**TNNT2 (Troponin T, cardiac muscle) in Bos taurus**

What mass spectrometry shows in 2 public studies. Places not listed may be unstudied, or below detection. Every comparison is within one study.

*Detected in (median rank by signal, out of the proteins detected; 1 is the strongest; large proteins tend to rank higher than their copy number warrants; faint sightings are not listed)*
myoblasts — rank 2200 of 4800 (1 study)

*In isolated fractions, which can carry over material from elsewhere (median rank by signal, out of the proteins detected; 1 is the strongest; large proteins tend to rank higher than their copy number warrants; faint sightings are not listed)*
heart, mitochondria — rank 150 of 3500 (1 study)

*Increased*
primary bovine myoblast lines derived from skeletal muscle and expanded in culture; conventional differentiation medium vs undifferentiated myoblasts in myoblast medium: 6.9-fold (n=2)